**Jhbp7 (Juvenile hormone binding protein 7), Drosophila melanogaster**

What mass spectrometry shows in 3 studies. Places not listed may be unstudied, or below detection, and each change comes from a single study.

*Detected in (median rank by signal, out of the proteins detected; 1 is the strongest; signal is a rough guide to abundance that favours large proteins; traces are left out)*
trachea — #410 of 700 (1 study)
larva — #1400 of 5100 (2 studies, 1200 to 1600)
prepupa — #2500 of 6900 (1 study)